## Proteome of hippocampal microglia from wild-type female mice (1 to 458 of 3212)

Microglia, the resident immune cells of the brain, were isolated from the hippocampus of wild-type female mice and their proteins measured by label-free mass spectrometry. These animals are the controls in a study of mice lacking neuroligin-4, a postsynaptic adhesion protein whose loss-of-function mutations are linked to autism spectrum disorder. Microglia help shape synapses during development and are thought to contribute to autism.

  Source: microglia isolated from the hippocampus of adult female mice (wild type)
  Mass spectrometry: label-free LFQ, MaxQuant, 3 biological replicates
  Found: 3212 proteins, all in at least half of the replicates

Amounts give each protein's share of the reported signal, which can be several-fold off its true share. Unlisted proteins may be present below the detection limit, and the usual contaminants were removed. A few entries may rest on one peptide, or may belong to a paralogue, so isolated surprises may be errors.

1. Actg1 Actin, cytoplasmic 2; 2.3%
2. Cltc Clathrin heavy chain 1; 1.3%
3. H4c1 Histone H4; 1.1%
4. Atp5f1b ATP synthase F(1) complex catalytic subunit beta, mitochondrial; 1.1%
5. Eef1a1 Elongation factor 1-alpha 1; 0.98%
6. Hspa8 Heat shock cognate 71 kDa protein; 0.92%
7. Psap Prosaposin; 0.91%
8. Tubb4b Tubulin beta-4B chain; 0.9%
9. Myh9 Myosin-9; 0.88%
10. Eno1 Alpha-enolase; 0.86%
11. Tuba1b Tubulin alpha-1B chain; 0.81%
12. Pdia3 Protein disulfide-isomerase A3; 0.8%
13. H2bc4/H2bc9/H2bc18/… Histone H2B type 1-C/E/G; 0.75%
14. Gdi2 Rab GDP dissociation inhibitor beta; 0.67%
15. Atp5f1a ATP synthase F(1) complex subunit alpha, mitochondrial; 0.67%
16. Ywhae 14-3-3 protein epsilon; 0.66%
17. Ckb Creatine kinase B-type; 0.64%
18. Mdh2 Malate dehydrogenase, mitochondrial; 0.62%
19. Pkm Pyruvate kinase PKM; 0.59%
20. Ywhaz 14-3-3 protein zeta/delta; 0.56%
21. Ctsd Cathepsin D; 0.56%
22. Tln1 Talin-1; 0.56%
23. Anxa3 Annexin A3; 0.53%
24. Lcp1 Plastin-2; 0.53%
25. Hsp90b1 Endoplasmin; 0.52%
26. Hsp90ab1 Heat shock protein HSP 90-beta; 0.52%
27. Hnrnpa3 Heterogeneous nuclear ribonucleoprotein A3; 0.5%
28. H1-2 Histone H1.2; 0.48%
29. Hspa5 Endoplasmic reticulum chaperone BiP; 0.48%
30. Cfl1 Cofilin-1; 0.47%
31. Msn Moesin; 0.46%
32. Hnrnpk Heterogeneous nuclear ribonucleoprotein K; 0.45%
33. Atp1a1 Sodium/potassium-transporting ATPase subunit alpha-1; 0.44%
34. Cap1 Adenylyl cyclase-associated protein 1; 0.43%
35. Calr Calreticulin; 0.43%
36. Dpysl2 Dihydropyrimidinase-related protein 2; 0.42%
37. Aco2 Aconitate hydratase, mitochondrial; 0.42%
38. Eef2 Elongation factor 2; 0.41%
39. Vcp Transitional endoplasmic reticulum ATPase; 0.41%
40. Hexb Beta-hexosaminidase subunit beta; 0.41%
41. Lmnb1 Lamin-B1; 0.4%
42. Actn4 Alpha-actinin-4; 0.39%
43. Ldhb L-lactate dehydrogenase B chain; 0.37%
44. Gapdh Glyceraldehyde-3-phosphate dehydrogenase; 0.35%
45. Hist1h2ap/Hist1h2ao/Hist1h2an/… Histone H2A type 1-P; 0.34%
46. Hnrnpa2b1 Heterogeneous nuclear ribonucleoproteins A2/B1; 0.33%
47. Gpi Glucose-6-phosphate isomerase; 0.33%
48. Aldoa Fructose-bisphosphate aldolase A; 0.33%
49. Tpm3 Tropomyosin alpha-3 chain; 0.32%
50. Prdx1 Peroxiredoxin-1; 0.32%
51. Aldh2 Aldehyde dehydrogenase, mitochondrial; 0.32%
52. Hmgb1 High mobility group protein B1; 0.32%
53. Sptan1 Spectrin alpha chain, non-erythrocytic 1; 0.32%
54. H3c2 Histone H3.2; 0.32%
55. Vim Vimentin; 0.31%
56. Hspd1 60 kDa heat shock protein, mitochondrial; 0.3%
57. Cndp2 Cytosolic non-specific dipeptidase; 0.29%
58. Ppia Peptidyl-prolyl cis-trans isomerase A; 0.29%
59. Krt8 Keratin, type II cytoskeletal 8; 0.29%
60. Pnp Purine nucleoside phosphorylase; 0.28%
61. Prdx5 Peroxiredoxin-5, mitochondrial; 0.27%
62. Ywhah 14-3-3 protein eta; 0.27%
63. Pgk1 Phosphoglycerate kinase 1; 0.27%
64. Ptbp1 Polypyrimidine tract-binding protein 1; 0.27%
65. Calm3/Calm2/Calm1/… Calmodulin-3; 0.26%
66. Coro1a Coronin-1A; 0.26%
67. Idh2 Isocitrate dehydrogenase [NADP], mitochondrial; 0.25%
68. Ncl Nucleolin; 0.25%
69. Hsp90aa1 Heat shock protein HSP 90-alpha; 0.24%
70. Myh11 Myosin-11; 0.24%
71. Uba1 Ubiquitin-like modifier-activating enzyme 1; 0.24%
72. P4hb Protein disulfide-isomerase; 0.23%
73. Sptbn1 Spectrin beta chain, non-erythrocytic 1; 0.23%
74. Arsb Arylsulfatase B; 0.23%
75. Tpi1 Triosephosphate isomerase; 0.22%
76. Tubb5 Tubulin beta-5 chain; 0.22%
77. Hnrnpl Heterogeneous nuclear ribonucleoprotein L; 0.22%
78. Cotl1 Coactosin-like protein; 0.22%
79. Taldo1 Transaldolase; 0.21%
80. Ctsb Cathepsin B; 0.21%
81. Hadha Trifunctional enzyme subunit alpha, mitochondrial; 0.21%
82. Pebp1 Phosphatidylethanolamine-binding protein 1; 0.21%
83. H1-4 Histone H1.4; 0.21%
84. Gnai2 Guanine nucleotide-binding protein G(i) subunit alpha-2; 0.2%
85. Hnrnpu Heterogeneous nuclear ribonucleoprotein U; 0.2%
86. Myl6 Myosin light polypeptide 6; 0.2%
87. Asah1 Acid ceramidase; 0.2%
88. Actr3 Actin-related protein 3; 0.2%
89. Tkt Transketolase; 0.19%
90. Sfpq Splicing factor, proline- and glutamine-rich; 0.19%
91. Dync1h1 Cytoplasmic dynein 1 heavy chain 1; 0.19%
92. Hnrnpf Heterogeneous nuclear ribonucleoprotein F; 0.19%
93. Nme2 Nucleoside diphosphate kinase B; 0.19%
94. Anp32a Acidic leucine-rich nuclear phosphoprotein 32 family member A; 0.18%
95. Fscn1 Fascin; 0.18%
96. Pdia4 Protein disulfide-isomerase A4; 0.18%
97. Numa1 Nuclear mitotic apparatus protein 1; 0.18%
98. Hnrnpa1 Heterogeneous nuclear ribonucleoprotein A1; 0.18%
99. Ywhag 14-3-3 protein gamma; 0.18%
100. Hnrnpd Heterogeneous nuclear ribonucleoprotein D0; 0.18%
101. Hbb-b1 Hemoglobin subunit beta-1; 0.18%
102. Idh3a Isocitrate dehydrogenase [NAD] subunit alpha, mitochondrial; 0.18%
103. Npm1 Nucleophosmin; 0.18%
104. Sod1 Superoxide dismutase [Cu-Zn]; 0.17%
105. Ezr Ezrin; 0.17%
106. Grn Progranulin; 0.17%
107. Ttr Transthyretin; 0.17%
108. Rrbp1 Ribosome-binding protein 1; 0.17%
109. Bin1 Myc box-dependent-interacting protein 1; 0.17%
110. Ywhaq 14-3-3 protein theta; 0.17%
111. Capzb F-actin-capping protein subunit beta; 0.17%
112. Cryl1 Lambda-crystallin homolog; 0.17%
113. Wdr1 WD repeat-containing protein 1; 0.17%
114. Anxa5 Annexin A5; 0.17%
115. Canx Calnexin; 0.16%
116. Etfa Electron transfer flavoprotein subunit alpha, mitochondrial; 0.16%
117. Kpnb1 Importin subunit beta-1; 0.16%
118. Flna Filamin-A; 0.16%
119. Ppt1 Palmitoyl-protein thioesterase 1; 0.16%
120. Ogdh 2-oxoglutarate dehydrogenase complex component E1; 0.16%
121. Got2 Aspartate aminotransferase, mitochondrial; 0.15%
122. Gnb2 Guanine nucleotide-binding protein G(I)/G(S)/G(T) subunit beta-2; 0.15%
123. Ywhab 14-3-3 protein beta/alpha; 0.15%
124. Ldha L-lactate dehydrogenase A chain; 0.15%
125. Slc25a4 ADP/ATP translocase 1; 0.15%
126. Hnrnpm Heterogeneous nuclear ribonucleoprotein M; 0.15%
127. Hk1 Hexokinase-1; 0.15%
128. Rpsa Small ribosomal subunit protein uS2; 0.15%
129. Mif Macrophage migration inhibitory factor; 0.15%
130. Snd1 Staphylococcal nuclease domain-containing protein 1; 0.15%
131. Arhgdia Rho GDP-dissociation inhibitor 1; 0.15%
132. Glud1 Glutamate dehydrogenase 1, mitochondrial; 0.15%
133. Anxa6 Annexin A6; 0.15%
134. Epdr1 Mammalian ependymin-related protein 1; 0.15%
135. Ddx39b Spliceosome RNA helicase Ddx39b; 0.15%
136. Park7 Parkinson disease protein 7 homolog; 0.14%
137. Plec Plectin; 0.14%
138. Capza2 F-actin-capping protein subunit alpha-2; 0.14%
139. Rgs10 Regulator of G-protein signaling 10; 0.14%
140. Ca2 Carbonic anhydrase 2; 0.14%
141. Mdh1 Malate dehydrogenase, cytoplasmic; 0.14%
142. Cyfip1 Cytoplasmic FMR1-interacting protein 1; 0.14%
143. Prdx2 Peroxiredoxin-2; 0.14%
144. Akr1b1 Aldo-keto reductase family 1 member B1; 0.14%
145. Set Protein SET; 0.14%
146. Kctd12 BTB/POZ domain-containing protein KCTD12; 0.14%
147. Dock2 Dedicator of cytokinesis protein 2; 0.14%
148. Cyrib CYFIP-related Rac1 interactor B; 0.14%
149. Vwa5a von Willebrand factor A domain-containing protein 5A; 0.14%
150. Pdia6 Protein disulfide-isomerase A6; 0.13%
151. Atp1b1 Sodium/potassium-transporting ATPase subunit beta-1; 0.13%
152. Hnrnpc Heterogeneous nuclear ribonucleoproteins C1/C2; 0.13%
153. Tpp1 Tripeptidyl-peptidase 1; 0.13%
154. Clic1 Chloride intracellular channel protein 1; 0.13%
155. Sdha Succinate dehydrogenase [ubiquinone] flavoprotein subunit, mitochondrial; 0.13%
156. Pgam1 Phosphoglycerate mutase 1; 0.13%
157. Acaa2 3-ketoacyl-CoA thiolase, mitochondrial; 0.13%
158. Clic6 Chloride intracellular channel protein 6; 0.13%
159. Lmnb2 Lamin-B2; 0.13%
160. Hspa4 Heat shock 70 kDa protein 4; 0.13%
161. Hspa9 Stress-70 protein, mitochondrial; 0.13%
162. Rab14 Ras-related protein Rab-14; 0.13%
163. Hnrnpul2 Heterogeneous nuclear ribonucleoprotein U-like protein 2; 0.12%
164. Lamc1 Laminin subunit gamma-1; 0.12%
165. Psme1 Proteasome activator complex subunit 1; 0.12%
166. Ptgs1 Prostaglandin G/H synthase 1; 0.12%
167. Slc12a2 Solute carrier family 12 member 2; 0.12%
168. Myl12b Myosin regulatory light chain 12B; 0.12%
169. Itgam Integrin alpha-M; 0.12%
170. Lmna Prelamin-A/C; 0.12%
171. Ddx5 Probable ATP-dependent RNA helicase DDX5; 0.12%
172. Dhx9 ATP-dependent RNA helicase A; 0.12%
173. Vcl Vinculin; 0.12%
174. Srsf3 Serine/arginine-rich splicing factor 3; 0.12%
175. Ppp1ca Serine/threonine-protein phosphatase PP1-alpha catalytic subunit; 0.12%
176. Atp5pd ATP synthase peripheral stalk subunit d, mitochondrial; 0.12%
177. Dbi Acyl-CoA-binding protein; 0.12%
178. Ap1b1 AP-1 complex subunit beta-1; 0.12%
179. Uqcrc1 Cytochrome b-c1 complex subunit 1, mitochondrial; 0.12%
180. Hnrnph1 Heterogeneous nuclear ribonucleoprotein H; 0.12%
181. Pcbp1 Poly(rC)-binding protein 1; 0.11%
182. Ctsz Cathepsin Z; 0.11%
183. Rps27a Ubiquitin-ribosomal protein eS31 fusion protein; 0.11%
184. Pabpc1 Polyadenylate-binding protein 1; 0.11%
185. Macf1 Microtubule-actin cross-linking factor 1, isoforms 1/2/3/4; 0.11%
186. Cs Citrate synthase, mitochondrial; 0.11%
187. Macroh2a1 Core histone macro-H2A.1; 0.11%
188. Acads Short-chain specific acyl-CoA dehydrogenase, mitochondrial; 0.11%
189. Tardbp TAR DNA-binding protein 43; 0.11%
190. Efhd2 EF-hand domain-containing protein D2; 0.11%
191. Ahcy Adenosylhomocysteinase; 0.11%
192. Dstn Destrin; 0.11%
193. Hnrnpr Heterogeneous nuclear ribonucleoprotein Q; 0.11%
194. Cox5a Cytochrome c oxidase subunit 5A, mitochondrial; 0.11%
195. Ap2a2 AP-2 complex subunit alpha-2; 0.11%
196. Oxct1 Succinyl-CoA:3-ketoacid coenzyme A transferase 1, mitochondrial; 0.1%
197. Gstp1/Gstp2 Glutathione S-transferase P 1; 0.1%
198. Cox6b1 Cytochrome c oxidase subunit 6B1; 0.1%
199. Phgdh D-3-phosphoglycerate dehydrogenase; 0.1%
200. Lgmn Legumain; 0.1%
201. Actr2 Actin-related protein 2; 0.1%
202. Bin2 Bridging integrator 2; 0.1%
203. Rack1 Small ribosomal subunit protein RACK1; 0.1%
204. H1-0 Histone H1.0; 0.1%
205. St13 Hsc70-interacting protein; 0.1%
206. Nono Non-POU domain-containing octamer-binding protein; 0.1%
207. Hba Hemoglobin subunit alpha; 0.099%
208. Plek Pleckstrin; 0.098%
209. Hspe1 10 kDa heat shock protein, mitochondrial; 0.098%
210. Arf1/Arf3 ADP-ribosylation factor 1; 0.098%
211. Rab11b Ras-related protein Rab-11B; 0.098%
212. Stip1 Stress-induced-phosphoprotein 1; 0.097%
213. Hadhb Trifunctional enzyme subunit beta, mitochondrial; 0.095%
214. Elmo1 Engulfment and cell motility protein 1; 0.094%
215. Apex1 DNA repair nuclease/redox regulator APEX1; 0.094%
216. Actn1 Alpha-actinin-1; 0.094%
217. Rab1a small monomeric GTPase; 0.093%
218. Eef1d Elongation factor 1-delta; 0.093%
219. Hprt1 Hypoxanthine-guanine phosphoribosyltransferase; 0.093%
220. Arhgdib Rho GDP-dissociation inhibitor 2; 0.093%
221. Uqcrc2 Cytochrome b-c1 complex subunit 2, mitochondrial; 0.092%
222. Atp2b3 Calcium-transporting ATPase; 0.092%
223. Acad8 Isobutyryl-CoA dehydrogenase, mitochondrial; 0.092%
224. Fus RNA-binding protein FUS; 0.091%
225. Atp6v1a V-type proton ATPase catalytic subunit A; 0.09%
226. Eif4a1 Eukaryotic initiation factor 4A-I; 0.09%
227. Lamb2 Laminin subunit beta-2; 0.089%
228. Samhd1 Deoxynucleoside triphosphate triphosphohydrolase SAMHD1; 0.089%
229. Uggt1 UDP-glucose:glycoprotein glucosyltransferase 1; 0.089%
230. Aldh6a1 Methylmalonate-semialdehyde/malonate-semialdehyde dehydrogenase [acylating], mitochondrial; 0.088%
231. Cct2 T-complex protein 1 subunit beta; 0.088%
232. Tpr Nucleoprotein TPR; 0.087%
233. Rnh1 Ribonuclease inhibitor; 0.087%
234. Ganab Neutral alpha-glucosidase AB; 0.087%
235. Epb41l2 Band 4.1-like protein 2; 0.087%
236. Ndufs1 NADH-ubiquinone oxidoreductase 75 kDa subunit, mitochondrial; 0.086%
237. Psma5 Proteasome subunit alpha type-5; 0.086%
238. Prpf8 Pre-mRNA-processing-splicing factor 8; 0.086%
239. Pdhb Pyruvate dehydrogenase E1 component subunit beta, mitochondrial; 0.086%
240. Tubb2b Tubulin beta-2B chain; 0.086%
241. Echs1 Enoyl-CoA hydratase, mitochondrial; 0.086%
242. Pgd 6-phosphogluconate dehydrogenase, decarboxylating; 0.085%
243. Acadl Long-chain specific acyl-CoA dehydrogenase, mitochondrial; 0.085%
244. Pc Pyruvate carboxylase, mitochondrial; 0.085%
245. Srsf1 Serine/arginine-rich splicing factor 1; 0.085%
246. F13a1 Coagulation factor XIII A chain; 0.084%
247. Ahcyl1 S-adenosylhomocysteine hydrolase-like protein 1; 0.083%
248. Atp5po ATP synthase peripheral stalk subunit OSCP, mitochondrial; 0.082%
249. Rpn1 Dolichyl-diphosphooligosaccharide--protein glycosyltransferase subunit 1; 0.082%
250. Gdi1 Rab GDP dissociation inhibitor alpha; 0.08%
251. Srsf7 Serine/arginine-rich splicing factor 7; 0.08%
252. Arpc2 Actin-related protein 2/3 complex subunit 2; 0.079%
253. Gstm1 Glutathione S-transferase Mu 1; 0.079%
254. Rps4x Small ribosomal subunit protein eS4; 0.078%
255. Sf3b3 Splicing factor 3B subunit 3; 0.078%
256. Cct3 T-complex protein 1 subunit gamma; 0.078%
257. Flnb Filamin-B; 0.078%
258. H1-5 Histone H1.5; 0.078%
259. Rpl5 Large ribosomal subunit protein uL18; 0.077%
260. Clta Clathrin light chain A; 0.077%
261. Got1 Aspartate aminotransferase, cytoplasmic; 0.077%
262. Immt MICOS complex subunit Mic60; 0.076%
263. Lama2 Laminin subunit alpha-2; 0.076%
264. Crybb1 Beta-crystallin B1; 0.076%
265. Hnrnpul1 Heterogeneous nuclear ribonucleoprotein U-like protein 1; 0.076%
266. Arsa Arylsulfatase A; 0.075%
267. Arpc3 Actin-related protein 2/3 complex subunit 3; 0.074%
268. Hadh Hydroxyacyl-coenzyme A dehydrogenase, mitochondrial; 0.074%
269. Abat 4-aminobutyrate aminotransferase, mitochondrial; 0.073%
270. Sucla2 Succinate--CoA ligase [ADP-forming] subunit beta, mitochondrial; 0.073%
271. Elavl1 ELAV-like protein 1; 0.073%
272. Mapk1 Mitogen-activated protein kinase 1; 0.073%
273. Gnb1 Guanine nucleotide-binding protein G(I)/G(S)/G(T) subunit beta-1; 0.073%
274. Pygb Glycogen phosphorylase, brain form; 0.072%
275. Ptpn6 Tyrosine-protein phosphatase non-receptor type 6; 0.072%
276. Iqgap1 Ras GTPase-activating-like protein IQGAP1; 0.072%
277. Mtco2 Cytochrome c oxidase subunit 2; 0.071%
278. Pcca Propionyl-CoA carboxylase alpha chain, mitochondrial; 0.071%
279. Eif5a Eukaryotic translation initiation factor 5A-1; 0.071%
280. Smc1a Structural maintenance of chromosomes protein 1A; 0.071%
281. Glo1 Lactoylglutathione lyase; 0.071%
282. Ddx3x/D1Pas1 ATP-dependent RNA helicase DDX3X; 0.071%
283. Picalm Phosphatidylinositol-binding clathrin assembly protein; 0.071%
284. Rcc2 Protein RCC2; 0.071%
285. Rab7a Ras-related protein Rab-7a; 0.07%
286. Dld Dihydrolipoyl dehydrogenase, mitochondrial; 0.07%
287. Fermt3 Fermitin family homolog 3; 0.07%
288. Prdx3 Thioredoxin-dependent peroxide reductase, mitochondrial; 0.069%
289. Ivd Isovaleryl-CoA dehydrogenase, mitochondrial; 0.069%
290. Naga Alpha-N-acetylgalactosaminidase; 0.069%
291. Sh3bgrl3 SH3 domain-binding glutamic acid-rich-like protein 3; 0.069%
292. Hp1bp3 Heterochromatin protein 1-binding protein 3; 0.069%
293. Nckap1l Nck-associated protein 1-like; 0.069%
294. Cycs Cytochrome c, somatic; 0.069%
295. Esd S-formylglutathione hydrolase; 0.069%
296. Rap1gds1 Rap1 GTPase-GDP dissociation stimulator 1; 0.068%
297. Glul Glutamine synthetase; 0.068%
298. Tufm Elongation factor Tu, mitochondrial; 0.068%
299. Hyou1 Hypoxia up-regulated protein 1; 0.068%
300. Cct8 T-complex protein 1 subunit theta; 0.068%
301. Ddb1 DNA damage-binding protein 1; 0.068%
302. Pdcd6ip Programmed cell death 6-interacting protein; 0.067%
303. Acadm Medium-chain specific acyl-CoA dehydrogenase, mitochondrial; 0.067%
304. Ran GTP-binding nuclear protein Ran; 0.067%
305. Fh Fumarate hydratase, mitochondrial; 0.067%
306. Txn Thioredoxin; 0.066%
307. Ddx17 Probable ATP-dependent RNA helicase DDX17; 0.066%
308. Prdx6 Peroxiredoxin-6; 0.066%
309. Ppp2r1a Serine/threonine-protein phosphatase 2A 65 kDa regulatory subunit A alpha isoform; 0.066%
310. Psmb1 Proteasome subunit beta type-1; 0.065%
311. Nnt NAD(P) transhydrogenase, mitochondrial; 0.065%
312. Sod2 Superoxide dismutase [Mn], mitochondrial; 0.065%
313. Tgm2 Protein-glutamine gamma-glutamyltransferase 2; 0.065%
314. Dlst Dihydrolipoyllysine-residue succinyltransferase component of 2-oxoglutarate dehydrogenase complex, mitochondrial; 0.064%
315. Eftud2 116 kDa U5 small nuclear ribonucleoprotein component; 0.064%
316. Aldh9a1 4-trimethylaminobutyraldehyde dehydrogenase; 0.064%
317. Pld4 5'-3' exonuclease PLD4; 0.064%
318. Hsd17b4 Peroxisomal multifunctional enzyme type 2; 0.064%
319. Erp29 Endoplasmic reticulum resident protein 29; 0.064%
320. Mtpn Myotrophin; 0.064%
321. Parp1 Poly [ADP-ribose] polymerase 1; 0.064%
322. Adh5 Alcohol dehydrogenase class-3; 0.064%
323. Atp2a2 Sarcoplasmic/endoplasmic reticulum calcium ATPase 2; 0.064%
324. Snrpd3 Small nuclear ribonucleoprotein Sm D3; 0.064%
325. Ppib Peptidyl-prolyl cis-trans isomerase B; 0.063%
326. Smc3 Structural maintenance of chromosomes protein 3; 0.063%
327. Rap1b Ras-related protein Rap-1b; 0.063%
328. Gsn Gelsolin; 0.063%
329. Psma7 Proteasome subunit alpha type-7; 0.063%
330. Hdgf Hepatoma-derived growth factor; 0.062%
331. Ap2b1 AP-2 complex subunit beta; 0.062%
332. Eef1b Elongation factor 1-beta; 0.062%
333. Folr1 Folate receptor alpha; 0.062%
334. Psma6 Proteasome subunit alpha type-6; 0.062%
335. Capza1 F-actin-capping protein subunit alpha-1; 0.062%
336. Atp6v1b2 V-type proton ATPase subunit B, brain isoform; 0.062%
337. Pacsin2 Protein kinase C and casein kinase substrate in neurons protein 2; 0.062%
338. Abhd12 Lysophosphatidylserine lipase ABHD12; 0.062%
339. Acadvl Very long-chain specific acyl-CoA dehydrogenase, mitochondrial; 0.062%
340. Nutf2 Nuclear transport factor 2; 0.061%
341. Glod4 Glyoxalase domain-containing protein 4; 0.061%
342. Slc25a5 ADP/ATP translocase 2; 0.061%
343. H3c1 Histone H3.1; 0.061%
344. Qdpr Dihydropteridine reductase; 0.061%
345. Acat1 Acetyl-CoA acetyltransferase, mitochondrial; 0.061%
346. Atp5f1d ATP synthase F(1) complex subunit delta, mitochondrial; 0.061%
347. Etfb Electron transfer flavoprotein subunit beta; 0.061%
348. Ddx1 ATP-dependent RNA helicase DDX1; 0.061%
349. Psma4 Proteasome subunit alpha type-4; 0.061%
350. Hexa Beta-hexosaminidase subunit alpha; 0.06%
351. Rhoa Transforming protein RhoA; 0.06%
352. Rps3 Small ribosomal subunit protein uS3; 0.06%
353. Snrnp200 U5 small nuclear ribonucleoprotein 200 kDa helicase; 0.06%
354. Matr3 Matrin-3; 0.06%
355. Aif1 Allograft inflammatory factor 1; 0.06%
356. Psma1 Proteasome subunit alpha type-1; 0.059%
357. Rsu1 Ras suppressor protein 1; 0.059%
358. Rpn2 Dolichyl-diphosphooligosaccharide--protein glycosyltransferase subunit 2; 0.059%
359. Prpf19 Pre-mRNA-processing factor 19; 0.058%
360. Utrn Utrophin; 0.058%
361. Vps35 Vacuolar protein sorting-associated protein 35; 0.058%
362. Cbx3 Chromobox protein homolog 3; 0.058%
363. Phb1 Prohibitin 1; 0.058%
364. Slc25a3 Solute carrier family 25 member 3; 0.058%
365. Arpc1b Actin-related protein 2/3 complex subunit 1B; 0.058%
366. Usp5 Ubiquitin carboxyl-terminal hydrolase 5; 0.057%
367. Gpd2 Glycerol-3-phosphate dehydrogenase, mitochondrial; 0.057%
368. Ndufv1 NADH dehydrogenase [ubiquinone] flavoprotein 1, mitochondrial; 0.057%
369. Slc4a10 Sodium-driven chloride bicarbonate exchanger; 0.057%
370. Atp5f1c ATP synthase F(1) complex subunit gamma, mitochondrial; 0.057%
371. Hsd17b10 3-hydroxyacyl-CoA dehydrogenase type-2; 0.057%
372. Srsf2 Serine/arginine-rich splicing factor 2; 0.057%
373. Sdhb Succinate dehydrogenase [ubiquinone] iron-sulfur subunit, mitochondrial; 0.057%
374. Ctsa Lysosomal protective protein; 0.057%
375. Dnm2 Dynamin-2; 0.057%
376. Rab5c Ras-related protein Rab-5C; 0.057%
377. Capg Macrophage-capping protein; 0.056%
378. Ndufa10 NADH dehydrogenase [ubiquinone] 1 alpha subcomplex subunit 10, mitochondrial; 0.056%
379. Snx5 Sorting nexin-5; 0.056%
380. Pccb Propionyl-CoA carboxylase beta chain, mitochondrial; 0.056%
381. Hk2 Hexokinase-2; 0.056%
382. Lgals1 Galectin-1; 0.055%
383. Aldh7a1 Alpha-aminoadipic semialdehyde dehydrogenase; 0.055%
384. Ssb Lupus La protein homolog; 0.055%
385. Ctss Cathepsin S; 0.055%
386. Rps8 Small ribosomal subunit protein eS8; 0.055%
387. Eif4a3 Eukaryotic initiation factor 4A-III; 0.055%
388. Rbmxl1 RNA binding motif protein, X-linked-like-1; 0.055%
389. Atp5pf ATP synthase peripheral stalk subunit F6, mitochondrial; 0.054%
390. Tpm1 Tropomyosin 1, alpha; 0.054%
391. Lta4h Leukotriene A-4 hydrolase; 0.054%
392. Vdac1 Non-selective voltage-gated ion channel VDAC1; 0.054%
393. Kif5b Kinesin-1 heavy chain; 0.054%
394. Akr1b10 aldose reductase; 0.054%
395. Lpcat2 Lysophosphatidylcholine acyltransferase 2; 0.054%
396. Kpna3 Importin subunit alpha-4; 0.054%
397. Eci1 Enoyl-CoA delta isomerase 1, mitochondrial; 0.053%
398. Hnrnph2 Heterogeneous nuclear ribonucleoprotein H2; 0.053%
399. Acly ATP-citrate synthase; 0.053%
400. Sri Sorcin; 0.053%
401. Gm20425; 0.053%
402. Snx2 Sorting nexin-2; 0.053%
403. Rtcb RNA-splicing ligase RtcB homolog; 0.053%
404. Cdc42 Cell division control protein 42 homolog; 0.052%
405. Dpp7 Dipeptidyl peptidase 2; 0.052%
406. Chd4 Chromodomain-helicase-DNA-binding protein 4; 0.052%
407. Eef1g Elongation factor 1-gamma; 0.052%
408. Vat1l Synaptic vesicle membrane protein VAT-1 homolog-like; 0.052%
409. Copa Coatomer subunit alpha; 0.052%
410. Npl N-acetylneuraminate lyase; 0.052%
411. Dhx15 ATP-dependent RNA helicase DHX15; 0.052%
412. G6pdx Glucose-6-phosphate 1-dehydrogenase X; 0.051%
413. Copb2 Coatomer subunit beta'; 0.051%
414. Cox4i1 Cytochrome c oxidase subunit 4 isoform 1, mitochondrial; 0.051%
415. Nid1 Nidogen-1; 0.051%
416. Slc25a12 Electrogenic aspartate/glutamate antiporter SLC25A12, mitochondrial; 0.05%
417. Eea1 Early endosome antigen 1; 0.05%
418. Gpx1 Glutathione peroxidase 1; 0.05%
419. Syncrip Heterogeneous nuclear ribonucleoprotein Q; 0.05%
420. Enpp2 Autotaxin; 0.05%
421. Akr1a1 Aldo-keto reductase family 1 member A1; 0.05%
422. Cct5 T-complex protein 1 subunit epsilon; 0.05%
423. Erh Enhancer of rudimentary homolog; 0.049%
424. Pcbp2 Poly(rC) binding protein 2; 0.049%
425. Rps12 Small ribosomal subunit protein eS12; 0.049%
426. Ptges3 Prostaglandin E synthase 3; 0.049%
427. Cat Catalase; 0.049%
428. Prkcsh Glucosidase 2 subunit beta; 0.049%
429. Tjp1 Tight junction protein 1; 0.049%
430. Xpo1 Exportin-1; 0.048%
431. Sqor Sulfide:quinone oxidoreductase, mitochondrial; 0.048%
432. Q91V76 Ester hydrolase C11orf54 homolog; 0.048%
433. Cbr1 Carbonyl reductase [NADPH] 1; 0.048%
434. Hnrnpll Heterogeneous nuclear ribonucleoprotein L-like; 0.048%
435. Ahcyl2 Putative adenosylhomocysteinase 3; 0.048%
436. Cst3 Cystatin-C; 0.047%
437. Pa2g4 Proliferation-associated protein 2G4; 0.047%
438. Comt Catechol O-methyltransferase; 0.047%
439. Vars1 Valine--tRNA ligase; 0.047%
440. Etfdh Electron transfer flavoprotein-ubiquinone oxidoreductase, mitochondrial; 0.047%
441. Ephx1 Epoxide hydrolase 1; 0.047%
442. Slc3a2 Amino acid transporter heavy chain SLC3A2; 0.047%
443. Khdrbs1 KH domain-containing, RNA-binding, signal transduction-associated protein 1; 0.047%
444. Ap2a1 AP-2 complex subunit alpha-1; 0.047%
445. Itgb2 Integrin beta-2; 0.047%
446. Marcks Myristoylated alanine-rich C-kinase substrate; 0.047%
447. Lrpprc Leucine-rich PPR motif-containing protein, mitochondrial; 0.047%
448. Gmfb Glia maturation factor beta; 0.046%
449. Actbl2 Beta-actin-like protein 2; 0.046%
450. Cavin1 Caveolae-associated protein 1; 0.046%
451. Psma3 Proteasome subunit alpha type-3; 0.046%
452. Idh1 Isocitrate dehydrogenase [NADP] cytoplasmic; 0.046%
453. Uqcrb Cytochrome b-c1 complex subunit 7; 0.046%
454. Rplp2 Large ribosomal subunit protein P2; 0.045%
455. Manf Mesencephalic astrocyte-derived neurotrophic factor; 0.045%
456. Twf2 Twinfilin-2; 0.045%
457. Rps6ka1 Ribosomal protein S6 kinase alpha-1; 0.045%
458. Anxa4 Annexin A4; 0.045%

Lysosomal proteins typical of microglia rank high, including prosaposin, cathepsin D and beta-hexosaminidase subunit beta (Hexb, a microglial signature gene), along with the leukocyte actin-bundling protein plastin-2. Creatine kinase B and dihydropyrimidinase-related protein 2, which are abundant in neurons and astrocytes, also appear near the top. They probably reflect some carry-over of other brain cells during isolation.